**Fluorophosphonate-biotin serine hydrolase pull-down versus DMSO control in Trypanosoma brucei bloodstream-form lysates**

Lysates of cultured bloodstream-form Trypanosoma brucei brucei were treated with FP-biotin, a fluorophosphonate probe that covalently labels the active-site serine of catalytically active serine hydrolases. Labelled proteins were captured on streptavidin beads and compared with lysates given only the DMSO vehicle and taken through the same pull-down. The comparison separates probe-reactive enzymes from proteins that stick to the beads regardless of the probe.

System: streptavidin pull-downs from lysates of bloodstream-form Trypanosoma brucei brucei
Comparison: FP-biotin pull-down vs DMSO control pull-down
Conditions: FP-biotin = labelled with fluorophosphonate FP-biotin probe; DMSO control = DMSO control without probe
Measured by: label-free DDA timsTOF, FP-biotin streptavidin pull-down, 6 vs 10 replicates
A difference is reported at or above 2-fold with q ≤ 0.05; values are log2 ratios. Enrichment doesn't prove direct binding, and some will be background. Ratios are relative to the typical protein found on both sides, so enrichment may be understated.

Of 109 proteins compared, 1 was enriched.

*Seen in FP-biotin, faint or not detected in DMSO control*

| Gene name | Protein | Replicates detected |
| --- | --- | --- |
| 30M24.115 | Esterase, putative | 5/6 |

A putative esterase, which belongs to the enzyme class fluorophosphonates are built to capture, was enriched by the probe; it was not detected in the DMSO pull-downs.